Saccharomyces cerevisiae Glycine--tRNA ligase 1, mitochondrial (GRS1)

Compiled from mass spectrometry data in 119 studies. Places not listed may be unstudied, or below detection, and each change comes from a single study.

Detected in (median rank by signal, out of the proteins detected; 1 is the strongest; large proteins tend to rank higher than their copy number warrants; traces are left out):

* cultured cells | rank 160 of 2700 (98 studies, middle half 110 to 220)
* colonies | rank 190 of 2500 (1 study)
* meiotic cells | rank 280 of 2600 (1 study)
* yeast bread (Triticum aestivum with Saccharomyces cerevisiae) | rank 890 of 1400 (1 study)

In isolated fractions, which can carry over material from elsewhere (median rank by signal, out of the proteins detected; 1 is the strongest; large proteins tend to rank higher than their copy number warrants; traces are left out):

* cultured cells, soluble fraction | rank 120 of 2200 (4 studies, 82 to 150)
* cultured cells, ribosomes | rank 140 of 1900 (1 study)
* cultured cells, cytosol | rank 190 of 2600 (1 study)
* cultured cells, insoluble fraction | rank 210 of 3000 (2 studies, 190 to 230)
* cultured cells, chromatin | rank 290 of 4300 (2 studies, 120 to 450)
* cultured cells, vacuoles | rank 160 of 1200 (3 studies, 160 to 460)
* cultured cells, monosome fraction F1 | rank 180 of 1000 (1 study)
* cultured cells, polysome fraction F2 (disomes) | rank 180 of 920 (1 study)
* cultured cells, heavy polysome fraction F5 | rank 170 of 680 (1 study)
* cultured cells, polysome fraction F4 | rank 190 of 810 (1 study)
* cultured cells, polysome fraction F3 | rank 200 of 840 (1 study)
* cultured cells, 3,000 g pellet | rank 520 of 3900 (1 study)
* cultured cells, 1,000 g pellet | rank 520 of 3900 (1 study)
* cultured cells, 12,000 g pellet | rank 520 of 3600 (1 study)
* cultured cells, 24,000 g pellet | rank 510 of 3400 (1 study)
* cultured cells, nucleus | rank 610 of 3400 (2 studies, 530 to 680)
* cultured cells, 6,000 g pellet | rank 680 of 4000 (1 study)
* cultured cells, mitochondria | rank 570 of 2700 (6 studies, 110 to 680)

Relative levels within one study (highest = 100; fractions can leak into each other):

* fractions of cultured cells: whole 100, crude membranes 18, ER membranes, Rtn1 immunoisolation 8, carbonate-washed membranes 7
* fractions of cultured cells: 100 kDa filter retentate 100, 30 kDa filter retentate 52, 50 kDa filter retentate 36
* fractions of cultured cells: cytosol 100, 3,000 g pellet 32, 1,000 g pellet 28, 12,000 g pellet 20, down to 78,000 g pellet 7

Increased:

* Hsf1 depletion with Msn2/Msn4 deletion vs wild type, at 37 °C for 60 min — Saccharomyces cerevisiae cells — 1.6x (n=3)
* desiccated and rehydrated soluble fraction vs total lysate — clarified lysate of Saccharomyces cerevisiae BY4742 cells from log-phase culture — 2x (n=3)

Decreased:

* tunicamycin (4 h) vs untreated — wild-type Saccharomyces cerevisiae cells grown in SCD medium — 1.5x (n=4)
* replicatively aged vs young cells, both in normal 2% dextrose — whole-cell extracts of Saccharomyces cerevisiae cells sorted by replicative age — 2.9x (n=3)
* 37 °C for 60 min vs 25 °C, wild type — Saccharomyces cerevisiae cells — 1.7x (n=3)

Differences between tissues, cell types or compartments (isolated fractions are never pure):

* pellet vs supernatant fraction, unstressed — high-speed sedimentation fractions of cross-linked lysate of Saccharomyces cerevisiae cells expressing Myc-tagged Tpk3 — 28x lower (n=3)
* Elo3-isolated ER membranes vs whole cell lysate — Saccharomyces cerevisiae cells expressing Elo3 bait grown in SCD complete medium — 5.6x lower (n=3)
* Rtn1-isolated ER membranes vs whole cell lysate — Saccharomyces cerevisiae cells expressing Rtn1 bait grown in SCD complete medium — 6.3x lower (n=3)

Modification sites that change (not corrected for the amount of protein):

* S25 phosphorylation (P38088): nitrogen starvation vs exponential growth, wild type — Saccharomyces cerevisiae wild-type cells grown in synthetic dextrose complete medium — 2.1x lower (n=6)
* S476 phosphorylation (P38088): heat shock vs exponential growth, both untreated — Saccharomyces cerevisiae cells grown in SD medium — quantified only in heat shock untreated (n=3)
* S577 phosphorylation (P38088): nitrogen starvation vs exponential growth, wild type — Saccharomyces cerevisiae wild-type cells grown in synthetic dextrose complete medium — 1.7x higher (n=6)
* T689 phosphorylation (P38088): starvation vs exponential growth — Saccharomyces cerevisiae BY4741 cells — 3.9x higher (n=2)